# P2ry12, P2Y purinoceptor 12, Rattus norvegicus

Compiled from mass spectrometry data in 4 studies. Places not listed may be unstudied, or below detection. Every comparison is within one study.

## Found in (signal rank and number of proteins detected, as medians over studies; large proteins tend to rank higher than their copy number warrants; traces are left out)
- cultured neuronal cells | rank 1900 of 6300 (1 study)
- hippocampus | rank 2900 of 8000 (3 studies, 2800 to 6400)

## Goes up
- hippocampus of 8.5-month-old male rats | NHE6 knockout vs wild type | 1.3-fold (n=7)